== Oip5, Protein Mis18-beta in Mus musculus [A2AQ14] ==

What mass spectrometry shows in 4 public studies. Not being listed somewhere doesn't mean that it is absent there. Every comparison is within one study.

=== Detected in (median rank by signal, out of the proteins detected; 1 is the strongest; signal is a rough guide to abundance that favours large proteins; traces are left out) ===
- spermatocytes: #4300 of 7000 (1 study)
- testis: #5600 of 8600 (1 study)

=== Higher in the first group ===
- CD3/CD28 activation for 48 h vs non-stimulated, empty vector, in primary CD4+ T cells from mice transduced with an empty vector: quantified only in Control 48 h (n=4)
- CD3/CD28 stimulation for 48 h vs not stimulated, Foxk1 knockout, in CD8+ T cells from wild-type mice: quantified only in KO 48 h (n=4)

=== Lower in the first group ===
- early pachytene vs zygotene spermatocytes, in sorted male germ cells from mouse testis: 2.1-fold (n=3)